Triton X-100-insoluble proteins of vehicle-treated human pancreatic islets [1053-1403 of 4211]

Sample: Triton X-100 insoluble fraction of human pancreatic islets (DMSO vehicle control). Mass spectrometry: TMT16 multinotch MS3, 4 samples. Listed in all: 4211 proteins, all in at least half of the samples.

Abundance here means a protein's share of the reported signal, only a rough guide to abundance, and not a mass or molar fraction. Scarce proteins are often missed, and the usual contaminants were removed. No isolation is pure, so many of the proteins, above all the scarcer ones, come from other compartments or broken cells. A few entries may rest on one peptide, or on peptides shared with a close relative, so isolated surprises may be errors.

rank	gene	description	amount (ppm)	usual location
1053	SDF4	45 kDa calcium-binding protein	98	Golgi and cytoplasm
1054	STT3B	Dolichyl-diphosphooligosaccharide--protein glycosyltransferase subunit STT3B	98	endoplasmic reticulum
1055	PSMD10	26S proteasome non-ATPase regulatory subunit 10	98	cytoplasm and nucleus
1056	HDAC2	Histone deacetylase 2	98	nucleus and cytoplasm
1057	CUL3	Cullin-3	98	nucleus and Golgi
1058	IDH3A	Isocitrate dehydrogenase [NAD] subunit alpha, mitochondrial	97	mitochondrion
1059	RBM45	RNA-binding protein 45	97	cytoplasm and nucleus
1060	TOM1	Target of Myb1 membrane trafficking protein	97	cytoplasm and endosome membrane
1061	NSF	Vesicle-fusing ATPase	97	cytoplasm
1062	CDK11B	Cyclin-dependent kinase 11B	96	cytoplasm and nucleus
1063	NUP42	Nucleoporin NUP42	96	nucleus and nuclear pore complex
1064	RAI14	Ankycorbin	96	cytoplasm and cytoskeleton
1065	SLC25A13	Electrogenic aspartate/glutamate antiporter SLC25A13, mitochondrial	96	mitochondrion
1066	HSPA13	Heat shock 70 kDa protein 13	96	microsome and endoplasmic reticulum
1067	GTF2I	General transcription factor II-I	96	cytoplasm and nucleus
1068	CISD3	CDGSH iron-sulfur domain-containing protein 3, mitochondrial	96	mitochondrion
1069	SYMPK	Symplekin	95	cytoplasm and cytoskeleton
1070	TKT	Transketolase	95	
1071	GPX4	Phospholipid hydroperoxide glutathione peroxidase GPX4	95	mitochondrion and cytoplasm
1072	CSNK2B	Casein kinase II subunit beta	95	nucleus
1073	NOC2L	Nucleolar complex protein 2 homolog	95	nucleus and nucleoplasm
1074	CDC73	Parafibromin	94	nucleus
1075	POTEI	POTE ankyrin domain family member I	94	
1076	RAD23B	UV excision repair protein RAD23 homolog B	94	nucleus and cytoplasm
1077	SMPDL3B	Acid sphingomyelinase-like phosphodiesterase 3b	94	secreted and cell membrane
1078	CASK	Peripheral plasma membrane protein CASK	93	nucleus and cytoplasm
1079	COL4A2	Collagen alpha-2(IV) chain	93	secreted and extracellular space
1080	PRG4	Proteoglycan 4	93	secreted
1081	SEC61A1	Protein transport protein Sec61 subunit alpha isoform 1	93	endoplasmic reticulum
1082	RBM28	RNA-binding protein 28	93	nucleus and nucleolus
1083	IVD	Isovaleryl-CoA dehydrogenase, mitochondrial	93	mitochondrion
1084	IMP4	U3 small nucleolar ribonucleoprotein protein IMP4	92	nucleus and nucleolus
1085	SSR4	Translocon-associated protein subunit delta	92	endoplasmic reticulum
1086	FXR2	RNA-binding protein FXR2	92	cytoplasm and cytoplasmic ribonucleoprotein granule
1087	RPL7L1	Ribosomal protein uL30-like	92	
1088	MUL1	Mitochondrial ubiquitin ligase activator of NFKB 1	92	mitochondrion and peroxisome
1089	WASHC5	WASH complex subunit 5	92	cytoplasm and cytosol
1090	AKAP8	A-kinase anchor protein 8	91	nucleus and nucleolus
1091	HMG20A	High mobility group protein 20A	91	nucleus
1092	CALD1	Caldesmon	91	cytoplasm and cytoskeleton
1093	SERPINE2	Glia-derived nexin	91	secreted and extracellular space
1094	TRANK1	TPR and ankyrin repeat-containing protein 1	90	
1095	KIFBP	KIF-binding protein	90	cytoplasm and cytoskeleton
1096	EHD2	EH domain-containing protein 2	90	cell membrane and membrane
1097	CTNNA2	Catenin alpha-2	90	cell membrane and cytoplasm
1098	SUCLG1	Succinate--CoA ligase [ADP/GDP-forming] subunit alpha, mitochondrial	90	mitochondrion
1099	HMGB1	High mobility group protein B1	90	nucleus and chromosome
1100	COX5B	Cytochrome c oxidase subunit 5B, mitochondrial	90	mitochondrion
1101	HDLBP	Vigilin	90	cytoplasm and nucleus
1102	GHRL	Appetite-regulating hormone	90	secreted
1103	LMAN1	Protein ERGIC-53	89	endoplasmic reticulum and Golgi
1104	PARN	Poly(A)-specific ribonuclease PARN	89	nucleus and cytoplasm
1105	PGAM1	Phosphoglycerate mutase 1	89	
1106	ALDOA	Fructose-bisphosphate aldolase A	89	cytoplasm and myofibril
1107	RPS29	Small ribosomal subunit protein uS14	89	cytoplasm and cytosol
1108	SRP54	Signal recognition particle subunit SRP54	89	nucleus and cytoplasm
1109	ZC3H13	Zinc finger CCCH domain-containing protein 13	89	nucleus and nucleoplasm
1110	RPS27	Small ribosomal subunit protein eS27	89	cytoplasm and nucleus
1111	CELF1	CUGBP Elav-like family member 1	89	nucleus and cytoplasm
1112	AP1G1	AP-1 complex subunit gamma-1	89	Golgi and cytoplasmic vesicle
1113	TJP2	Tight junction protein 2	88	cell junction and adherens junction
1114	RRP9	U3 small nucleolar RNA-interacting protein 2	88	nucleus and nucleolus
1115	NOL9	Polynucleotide 5'-hydroxyl-kinase NOL9	88	nucleus and nucleolus
1116	TXN	Thioredoxin	88	nucleus and cytoplasm
1117	HMGN5	High mobility group nucleosome-binding domain-containing protein 5	88	nucleus
1118	PSMD14	26S proteasome non-ATPase regulatory subunit 14	88	
1119	IDH2	Isocitrate dehydrogenase [NADP], mitochondrial	87	mitochondrion
1120	PSMD11	26S proteasome non-ATPase regulatory subunit 11	87	nucleus and cytoplasm
1121	C1orf167	Uncharacterized protein C1orf167	87	
1122	B4GAT1	Beta-1,4-glucuronyltransferase 1	87	Golgi
1123	LMAN2	Vesicular integral-membrane protein VIP36	87	endoplasmic reticulum and Golgi
1124	CBX8	Chromobox protein homolog 8	87	nucleus
1125	PBXIP1	Pre-B-cell leukemia transcription factor-interacting protein 1	87	cytoplasm and cytoskeleton
1126	TMEM33	Transmembrane protein 33	86	endoplasmic reticulum and melanosome
1127	BACC1	BPTF-associated chromatin complex component 1	86	nucleus
1128	PALM2AKAP2	PALM2-AKAP2 fusion protein	86	apical cell membrane
1129	ZMYM4	Zinc finger MYM-type protein 4	86	
1130	KPNA4	Importin subunit alpha-3	86	cytoplasm and nucleus
1131	ZMYND8	MYND-type zinc finger-containing chromatin reader ZMYND8	86	nucleus and chromosome
1132	CTR9	RNA polymerase-associated protein CTR9 homolog	86	nucleus
1133	ATP6V1F	V-type proton ATPase subunit F	86	cytoplasmic vesicle and secretory vesicle
1134	PSMC3	26S proteasome regulatory subunit 6A	86	cytoplasm and nucleus
1135	UPF1	Regulator of nonsense transcripts 1	86	cytoplasm and p-body
1136	EDC4	Enhancer of mRNA-decapping protein 4	85	cytoplasm and p-body
1137	LSM4	U6 snRNA-associated Sm-like protein LSm4	85	nucleus
1138	PPIL3	Peptidyl-prolyl cis-trans isomerase-like 3	85	
1139	SORBS3	Vinexin	85	cell junction and cytoplasm
1140	KRR1	KRR1 small subunit processome component homolog	85	nucleus and nucleolus
1141	APOA4	Apolipoprotein A-IV	85	secreted
1142	CPSF7	Cleavage and polyadenylation specificity factor subunit 7	84	nucleus and cytoplasm
1143	ACTR3B	Actin-related protein 3B	84	cytoplasm and cytoskeleton
1144	UTP15	U3 small nucleolar RNA-associated protein 15 homolog	84	nucleus and nucleolus
1145	SLC25A22	Mitochondrial glutamate carrier 1	84	mitochondrion
1146	VAPA	Vesicle-associated membrane protein-associated protein A	84	endoplasmic reticulum and cell membrane
1147	UCHL1	Ubiquitin carboxyl-terminal hydrolase isozyme L1	84	cytoplasm and endoplasmic reticulum
1148	LAS1L	Ribosomal biogenesis protein LAS1L	84	nucleus and nucleolus
1149	PBRM1	Protein polybromo-1	84	nucleus
1150	PNPLA6	Patatin-like phospholipase domain-containing protein 6	84	endoplasmic reticulum
1151	CCT6A	T-complex protein 1 subunit zeta	83	cytoplasm
1152	MYL9	Myosin regulatory light polypeptide 9	83	cytoplasm and cytoskeleton
1153	SKIC3	Superkiller complex protein 3	83	cytoplasm and nucleus
1154	NCOA5	Nuclear receptor coactivator 5	83	nucleus
1155	HTRA1	Serine protease HTRA1	83	cell membrane and secreted
1156	CREB1	Cyclic AMP-responsive element-binding protein 1	83	nucleus
1157	RBBP7	Histone-binding protein RBBP7	83	nucleus
1158	RBM47	RNA-binding protein 47	83	nucleus and cytoplasm
1159	SMARCB1	SWI/SNF-related matrix-associated actin-dependent regulator of chromatin subfamily B member 1	83	nucleus
1160	ZC3HAV1	Zinc finger CCCH-type antiviral protein 1	83	cytoplasm and nucleus
1161	IMP3	U3 small nucleolar ribonucleoprotein protein IMP3	83	nucleus and nucleolus
1162	CEP170	Centrosomal protein of 170 kDa	82	cytoplasm and cytoskeleton
1163	HSPA4	Heat shock 70 kDa protein 4	82	cytoplasm
1164	AQR	RNA helicase aquarius	82	nucleus and nucleoplasm
1165	CSNK2A1	Casein kinase II subunit alpha	82	nucleus
1166	NDUFS3	NADH dehydrogenase [ubiquinone] iron-sulfur protein 3, mitochondrial	82	mitochondrion
1167	TMEM109	Voltage-gated monoatomic cation channel TMEM109	82	nucleus and endoplasmic reticulum
1168	NR0B1	Nuclear receptor subfamily 0 group B member 1	82	nucleus and cytoplasm
1169	RALYL	RNA-binding Raly-like protein	82	
1170	UTP20	Small subunit processome component 20 homolog	82	nucleus and nucleolus
1171	TMEM214	Transmembrane protein 214	82	endoplasmic reticulum
1172	SMNDC1	Survival of motor neuron-related-splicing factor 30	82	nucleus and cajal body
1173	PRKAR2A	cAMP-dependent protein kinase type II-alpha regulatory subunit	81	cytoplasm and cell membrane
1174	VPS4A	Vacuolar protein sorting-associated protein 4A	81	late endosome membrane and midbody
1175	WFS1	Wolframin	81	endoplasmic reticulum and cytoplasmic vesicle
1176	GRN	Progranulin	81	secreted and lysosome
1177	SEC22B	Vesicle-trafficking protein SEC22b	81	endoplasmic reticulum and Golgi
1178	USP7	Ubiquitin carboxyl-terminal hydrolase 7	81	nucleus and cytoplasm
1179	MYO5C	Unconventional myosin-Vc	81	
1180	AGK	Acylglycerol kinase, mitochondrial	81	mitochondrion
1181	SAMHD1	Deoxynucleoside triphosphate triphosphohydrolase SAMHD1	81	nucleus and chromosome
1182	BUD31	Protein BUD31 homolog	80	nucleus
1183	ATP1B1	Sodium/potassium-transporting ATPase subunit beta-1	80	cell membrane and apical cell membrane
1184	SGPL1	Sphingosine-1-phosphate lyase 1	79	endoplasmic reticulum
1185	MRTO4	mRNA turnover protein 4 homolog	79	nucleus and nucleolus
1186	RAB27A	Ras-related protein Rab-27A	79	membrane and melanosome
1187	POLR2G	DNA-directed RNA polymerase II subunit RPB7	79	nucleus
1188	ACO2	Aconitate hydratase, mitochondrial	79	mitochondrion
1189	SLC30A8	Proton-coupled zinc antiporter SLC30A8	79	cytoplasmic vesicle and secretory vesicle membrane
1190	NDUFA4	Cytochrome c oxidase subunit NDUFA4	78	mitochondrion
1191	RRAGC	Ras-related GTP-binding protein C	78	cytoplasm and nucleus
1192	NRM	Nurim	78	nucleus
1193	GRSF1	G-rich sequence factor 1	78	mitochondrion and cytoplasm
1194	CS	Citrate synthase, mitochondrial	78	mitochondrion
1195	PDLIM1	PDZ and LIM domain protein 1	78	cytoplasm and cytoskeleton
1196	SIN3A	Paired amphipathic helix protein Sin3a	78	nucleus and nucleolus
1197	RBM15B	Putative RNA-binding protein 15B	78	nucleus and nucleoplasm
1198	PXDN	Peroxidasin homolog	78	secreted and extracellular space
1199	POLR2D	DNA-directed RNA polymerase II subunit RPB4	77	nucleus
1200	COPG1	Coatomer subunit gamma-1	77	cytoplasm and Golgi
1201	GP2	Pancreatic secretory granule membrane major glycoprotein GP2	77	zymogen granule membrane and secreted
1202	ALB	Albumin	77	secreted
1203	NOL7	U3 small nucleolar RNA-associated protein NOL7	77	nucleus and nucleolus
1204	SDC2	Syndecan-2	77	membrane
1205	APOA1	Apolipoprotein A-I	77	secreted
1206	TINAGL1	Tubulointerstitial nephritis antigen-like	77	secreted
1207	SNRNP27	U4/U6.U5 small nuclear ribonucleoprotein 27 kDa protein	77	nucleus
1208	TOMM40	Mitochondrial import receptor subunit TOM40 homolog	77	mitochondrion
1209	DAZAP1	DAZ-associated protein 1	76	cytoplasm and nucleus
1210	ENDOD1	Endonuclease domain-containing 1 protein	76	secreted
1211	PRSS1	Serine protease 1	76	secreted and extracellular space
1212	DHX8	ATP-dependent RNA helicase DHX8	76	nucleus
1213	RBM3	RNA-binding protein 3	76	nucleus and cytoplasm
1214	RAB7A	Ras-related protein Rab-7a	76	cytoplasmic vesicle and phagosome membrane
1215	GPI	Glucose-6-phosphate isomerase	76	cytoplasm and secreted
1216	COPA	Coatomer subunit alpha	76	cytoplasm and Golgi
1217	CHCHD1	Small ribosomal subunit protein mS37	75	mitochondrion and nucleus
1218	ATP5F1D	ATP synthase F(1) complex subunit delta, mitochondrial	75	mitochondrion
1219	EMD	Emerin	75	nucleus
1220	ZMYND11	Zinc finger MYND domain-containing protein 11	75	nucleus and chromosome
1221	GPRC5C	G-protein coupled receptor family C group 5 member C	75	cell membrane and cytoplasmic vesicle membrane
1222	LARP7	La-related protein 7	75	nucleus and nucleoplasm
1223	ELOB	Elongin-B	75	nucleus
1224	TCP1	T-complex protein 1 subunit alpha	75	cytoplasm and cytosol
1225	CLMN	Calmin	75	membrane
1226	VIRMA	Protein virilizer homolog	74	nucleus and nucleoplasm
1227	BAG2	BAG family molecular chaperone regulator 2	74	
1228	AGRN	Agrin	74	secreted and extracellular space
1229	NIP7	60S ribosome subunit biogenesis protein NIP7 homolog	74	nucleus and nucleolus
1230	AKAP8L	A-kinase anchor protein 8-like	74	nucleus and pml body
1231	OTULINL	Inactive ubiquitin thioesterase OTULINL	74	cytoplasm and endoplasmic reticulum
1232	CD55	Complement decay-accelerating factor	74	cell membrane and secreted
1233	EMG1	Ribosomal RNA small subunit methyltransferase NEP1	74	nucleus and nucleolus
1234	PCSK2	Neuroendocrine convertase 2	74	cytoplasmic vesicle and secretory vesicle
1235	TMEM209	Transmembrane protein 209	74	membrane and nucleus
1236	THEM6	Protein THEM6	74	secreted
1237	CSTF1	Cleavage stimulation factor subunit 1	74	nucleus
1238	MARS1	Methionine--tRNA ligase, cytoplasmic	74	cytoplasm and cytosol
1239	HCFC1	Host cell factor 1	73	cytoplasm and nucleus
1240	CACNA1D	Voltage-dependent L-type calcium channel subunit alpha-1D	73	membrane
1241	PCMT1	Protein-L-isoaspartate(D-aspartate) O-methyltransferase	73	cytoplasm and cytosol
1242	RAB3D	Ras-related protein Rab-3D	73	cell membrane
1243	UBAP2L	Ubiquitin-associated protein 2-like	73	nucleus and chromosome
1244	CWC15	Spliceosome-associated protein CWC15 homolog	73	nucleus
1245	ZCCHC8	Zinc finger CCHC domain-containing protein 8	72	nucleus and nucleoplasm
1246	PUM1	Pumilio homolog 1	72	cytoplasm and p-body
1247	DNAJC10	DnaJ homolog subfamily C member 10	72	endoplasmic reticulum
1248	KIAA1217	Sickle tail protein homolog	72	cytoplasm and cytoskeleton
1249	SYT5	Synaptotagmin-5	72	cytoplasmic vesicle and secretory vesicle
1250	GPRIN3	G protein-regulated inducer of neurite outgrowth 3	72	
1251	MISP	Mitotic interactor and substrate of PLK1	72	cell junction and focal adhesion
1252	RBM6	RNA-binding protein 6	72	nucleus
1253	RAB1B	Ras-related protein Rab-1B	72	cytoplasm and membrane
1254	CAMSAP3	Calmodulin-regulated spectrin-associated protein 3	72	cytoplasm and cytoskeleton
1255	MDC1	Mediator of DNA damage checkpoint protein 1	72	nucleus and chromosome
1256	MPHOSPH10	U3 small nucleolar ribonucleoprotein protein MPP10	71	nucleus and nucleolus
1257	PPWD1	Peptidylprolyl isomerase domain and WD repeat-containing protein 1	71	nucleus
1258	PEBP1	Phosphatidylethanolamine-binding protein 1	71	cytoplasm
1259	NIFK	MKI67 FHA domain-interacting nucleolar phosphoprotein	71	nucleus and nucleolus
1260	PFKM	ATP-dependent 6-phosphofructokinase, muscle type	71	cytoplasm
1261	MBNL1	Muscleblind-like protein 1	71	nucleus and cytoplasm
1262	CADM1	Cell adhesion molecule 1	70	cell membrane and synapse
1263	COPB2	Coatomer subunit beta'	70	cytoplasm and cytosol
1264	CRH	Corticoliberin	70	secreted
1265	TUBB6	Tubulin beta-6 chain	70	cytoplasm and cytoskeleton
1266	DDX41	Probable ATP-dependent RNA helicase DDX41	70	nucleus and cytoplasm
1267	HSPE1	10 kDa heat shock protein, mitochondrial	70	mitochondrion
1268	MYCBP2	E3 ubiquitin-protein ligase MYCBP2	70	nucleus and cell projection
1269	SUCLA2	Succinate--CoA ligase [ADP-forming] subunit beta, mitochondrial	70	mitochondrion
1270	PRPF38B	Pre-mRNA-splicing factor 38B	70	nucleus
1271	SET	Protein SET	70	cytoplasm and cytosol
1272	LLPH	Protein LLP homolog	70	nucleus and nucleolus
1273	GSTP1	Glutathione S-transferase P	70	cytoplasm and mitochondrion
1274	ANXA4	Annexin A4	70	zymogen granule membrane
1275	HLA-A	HLA class I histocompatibility antigen, A alpha chain	70	cell membrane and endoplasmic reticulum
1276	EXOSC2	Exosome complex component RRP4	69	cytoplasm and nucleus
1277	MAL2	Protein MAL2	69	cell membrane and apical cell membrane
1278	RAD50	DNA repair protein RAD50	69	nucleus and chromosome
1279	TAGLN2	Transgelin-2	69	
1280	PWP2	Periodic tryptophan protein 2 homolog	69	nucleus and nucleolus
1281	EIF4B	Eukaryotic translation initiation factor 4B	69	
1282	EIF3CL	Eukaryotic translation initiation factor 3 subunit C-like protein	69	cytoplasm
1283	KIF5C	Kinesin heavy chain isoform 5C	69	cytoplasm and cytoskeleton
1284	SMARCE1	SWI/SNF-related matrix-associated actin-dependent regulator of chromatin subfamily E member 1	69	nucleus
1285	FAP	Prolyl endopeptidase FAP	69	cell surface and cell membrane
1286	AHCYL1	S-adenosylhomocysteine hydrolase-like protein 1	69	endoplasmic reticulum and cytoplasm
1287	EIF2S2	Eukaryotic translation initiation factor 2 subunit 2	69	cytoplasm and cytosol
1288	BCAP31	B-cell receptor-associated protein 31	69	endoplasmic reticulum
1289	MAP1B	Microtubule-associated protein 1B	68	cytoplasm and cytoskeleton
1290	ATP5PB	ATP synthase peripheral stalk subunit b, mitochondrial	68	mitochondrion
1291	LAMA4	Laminin subunit alpha-4	68	secreted and extracellular space
1292	SMC6	Structural maintenance of chromosomes protein 6	68	nucleus and chromosome
1293	MRPL46	Large ribosomal subunit protein mL46	68	mitochondrion
1294	MPHOSPH8	M-phase phosphoprotein 8	68	nucleus and chromosome
1295	CCT5	T-complex protein 1 subunit epsilon	68	cytoplasm and cytoskeleton
1296	UQCRC2	Cytochrome b-c1 complex subunit 2, mitochondrial	68	mitochondrion
1297	SLC25A24	Mitochondrial adenyl nucleotide antiporter SLC25A24	68	mitochondrion
1298	ENY2	Transcription and mRNA export factor ENY2	68	nucleus and nucleoplasm
1299	PQBP1	Polyglutamine-binding protein 1	68	nucleus and cytoplasmic granule
1300	DDX24	ATP-dependent RNA helicase DDX24	67	cytoplasm and nucleus
1301	RBM7	RNA-binding protein 7	67	nucleus and nucleoplasm
1302	GLB1	Beta-galactosidase	67	lysosome and cytoplasm
1303	SRSF4	Serine/arginine-rich splicing factor 4	67	nucleus
1304	AKAP17A	A-kinase anchor protein 17A	67	nucleus
1305	SUPT4H1	Transcription elongation factor SPT4	67	nucleus
1306	ADNP	Activity-dependent neuroprotector homeobox protein	67	nucleus and chromosome
1307	PYGB	Glycogen phosphorylase, brain form	67	
1308	CTSA	Lysosomal protective protein	67	lysosome
1309	EPS15	Epidermal growth factor receptor substrate 15	67	cytoplasm and cell membrane
1310	UTP14A	U3 small nucleolar RNA-associated protein 14 homolog A	67	nucleus and nucleolus
1311	CHD2	Chromodomain-helicase-DNA-binding protein 2	67	nucleus
1312	KPNA3	Importin subunit alpha-4	67	cytoplasm and nucleus
1313	EPRS1	Bifunctional glutamate/proline--tRNA ligase	67	cytoplasm and cytosol
1314	SEC61B	Protein transport protein Sec61 subunit beta	66	endoplasmic reticulum
1315	HNRNPLL	Heterogeneous nuclear ribonucleoprotein L-like	66	
1316	CTDSPL2	CTD small phosphatase-like protein 2	66	
1317	ATXN2L	Ataxin-2-like protein	66	membrane and cytoplasm
1318	PSMC6	26S proteasome regulatory subunit 10B	66	cytoplasm and nucleus
1319	NDUFA6	NADH dehydrogenase [ubiquinone] 1 alpha subcomplex subunit 6	66	mitochondrion
1320	TNKS1BP1	182 kDa tankyrase-1-binding protein	66	nucleus and cytoplasm
1321	PPP1R10	Serine/threonine-protein phosphatase 1 regulatory subunit 10	66	nucleus and chromosome
1322	RNH1	Ribonuclease inhibitor	66	cytoplasm and nucleus
1323	AJM1	Apical junction component 1 homolog	66	apical cell membrane and cell projection
1324	LRRC59	Leucine-rich repeat-containing protein 59	66	microsome membrane and endoplasmic reticulum
1325	OPA3	Optic atrophy 3 protein	66	mitochondrion
1326	MAPK3	Mitogen-activated protein kinase 3	66	cytoplasm and nucleus
1327	POLR1B	DNA-directed RNA polymerase I subunit RPA2	66	nucleus and nucleolus
1328	PLEKHG3	Pleckstrin homology domain-containing family G member 3	66	cytoplasm and cytoskeleton
1329	SUCLG2	Succinate--CoA ligase [GDP-forming] subunit beta, mitochondrial	66	mitochondrion
1330	VAT1	Synaptic vesicle membrane protein VAT-1 homolog	65	cytoplasm and mitochondrion
1331	XPC	DNA repair protein complementing XP-C cells	65	nucleus and chromosome
1332	ZKSCAN1	Zinc finger protein with KRAB and SCAN domains 1	65	nucleus
1333	POM121C	Nuclear envelope pore membrane protein POM 121C	65	nucleus and nuclear pore complex
1334	IQSEC1	IQ motif and SEC7 domain-containing protein 1	65	cytoplasm and nucleus
1335	NEXN	Nexilin	65	cytoplasm and cytoskeleton
1336	BMS1	Ribosome biogenesis protein BMS1 homolog	65	nucleus and nucleolus
1337	C19orf47	Uncharacterized protein C19orf47	65	
1338	POLR1A	DNA-directed RNA polymerase I subunit RPA1	64	nucleus and nucleolus
1339	NMNAT1	Nicotinamide/nicotinic acid mononucleotide adenylyltransferase 1	64	nucleus
1340	CLK1	Dual specificity protein kinase CLK1	64	nucleus
1341	PCM1	Pericentriolar material 1 protein	64	cytoplasm and cytoskeleton
1342	LSM12	Protein LSM12	64	cytoplasm
1343	GMFB	Glia maturation factor beta	64	
1344	HLA-C	HLA class I histocompatibility antigen, C alpha chain	64	cell membrane and endoplasmic reticulum
1345	MAPRE1	Microtubule-associated protein RP/EB family member 1	64	cytoplasm and cytoskeleton
1346	RAP1B	Ras-related protein Rap-1b	64	cell membrane and cytoplasm
1347	NTPCR	Cancer-related nucleoside-triphosphatase	64	
1348	NF2	Merlin	64	cell projection and filopodium membrane
1349	ATP5MK	ATP synthase F(0) complex subunit k, mitochondrial	64	mitochondrion
1350	EWSR1	RNA-binding protein EWS	64	nucleus and cytoplasm
1351	GLS	Glutaminase kidney isoform, mitochondrial	64	mitochondrion and cytoplasm
1352	NUP58	Nucleoporin p58/p45	63	nucleus and nuclear pore complex
1353	LAMTOR3	Ragulator complex protein LAMTOR3	63	late endosome membrane
1354	EIF2S1	Eukaryotic translation initiation factor 2 subunit 1	63	cytoplasm and stress granule
1355	LONP1	Lon protease homolog, mitochondrial	63	mitochondrion
1356	PFKFB2	6-phosphofructo-2-kinase/fructose-2,6-bisphosphatase 2	63	
1357	NDUFA10	NADH dehydrogenase [ubiquinone] 1 alpha subcomplex subunit 10, mitochondrial	63	mitochondrion
1358	DLG5	Disks large homolog 5	63	cell junction and cell membrane
1359	APOOL	MICOS complex subunit MIC27	63	mitochondrion
1360	NDUFS7	NADH dehydrogenase [ubiquinone] iron-sulfur protein 7, mitochondrial	63	mitochondrion
1361	IDH3B	Isocitrate dehydrogenase [NAD] subunit beta, mitochondrial	63	mitochondrion
1362	IMPDH2	Inosine-5'-monophosphate dehydrogenase 2	63	cytoplasm and nucleus
1363	SYNE1	Nesprin-1	63	nucleus and cytoplasm
1364	TXNDC5	Thioredoxin domain-containing protein 5	63	endoplasmic reticulum
1365	S100A11	Protein S100-A11	63	cytoplasm and nucleus
1366	DNAJB2	DnaJ homolog subfamily B member 2	63	cytoplasm and nucleus
1367	PRPH	Peripherin	62	cytoplasm and cytoskeleton
1368	KDM3B	Lysine-specific demethylase 3B	62	nucleus
1369	VAPB	Vesicle-associated membrane protein-associated protein B/C	62	endoplasmic reticulum
1370	UBL5	Ubiquitin-like protein 5	62	cytoplasm and nucleus
1371	EFR3A	Protein EFR3 homolog A	62	cell membrane and cytoplasm
1372	RPS28	Small ribosomal subunit protein eS28	62	cytoplasm and cytosol
1373	RPRD1A	Regulation of nuclear pre-mRNA domain-containing protein 1A	62	nucleus
1374	NDUFB10	NADH dehydrogenase [ubiquinone] 1 beta subcomplex subunit 10	62	mitochondrion
1375	ATP2A2	Sarcoplasmic/endoplasmic reticulum calcium ATPase 2	62	endoplasmic reticulum and sarcoplasmic reticulum membrane
1376	ABHD16A	Phosphatidylserine lipase ABHD16A	62	membrane
1377	HRG	Histidine-rich glycoprotein	62	secreted
1378	KTN1	Kinectin	61	endoplasmic reticulum
1379	CYB5A	Cytochrome b5	61	endoplasmic reticulum and microsome membrane
1380	RRP8	Ribosomal RNA-processing protein 8	61	nucleus and nucleolus
1381	ACTB	Actin, cytoplasmic 1	61	cytoplasm and cytoskeleton
1382	TIAL1	Nucleolysin TIAR	61	nucleus and cytoplasm
1383	EXOSC9	Exosome complex component RRP45	61	cytoplasm and nucleus
1384	PTPRN2	Receptor-type tyrosine-protein phosphatase N2	61	cytoplasmic vesicle and secretory vesicle membrane
1385	TM4SF4	Transmembrane 4 L6 family member 4	61	membrane
1386	GLUD1	Glutamate dehydrogenase 1, mitochondrial	61	mitochondrion and endoplasmic reticulum
1387	MAGI1	Membrane-associated guanylate kinase, WW and PDZ domain-containing protein 1	61	cell junction and tight junction
1388	PGAM5	Serine/threonine-protein phosphatase PGAM5, mitochondrial	61	mitochondrion
1389	YBX3	Y-box-binding protein 3	61	cytoplasm and nucleus
1390	RRP1	Ribosomal RNA processing protein 1 homolog A	60	nucleus and nucleolus
1391	ARFGAP2	ADP-ribosylation factor GTPase-activating protein 2	60	cytoplasm and Golgi
1392	MAFK	Transcription factor MafK	60	nucleus
1393	MAK16	Protein MAK16 homolog	60	nucleus and nucleolus
1394	LAMTOR2	Ragulator complex protein LAMTOR2	60	late endosome membrane and lysosome
1395	CPEB4	Cytoplasmic polyadenylation element-binding protein 4	60	cytoplasm and cell projection
1396	ZRANB2	Zinc finger Ran-binding domain-containing protein 2	60	nucleus
1397	TUBB2A	Tubulin beta-2A chain	60	cytoplasm and cytoskeleton
1398	JUNB	Transcription factor JunB	60	nucleus
1399	PSMC2	26S proteasome regulatory subunit 7	60	cytoplasm
1400	PSMD4	26S proteasome non-ATPase regulatory subunit 4	60	
1401	TFRC	Transferrin receptor protein 1	60	cell membrane and melanosome
1402	SF3B5	Splicing factor 3B subunit 5	60	nucleus
1403	KDM1A	Lysine-specific histone demethylase 1A	59	nucleus and chromosome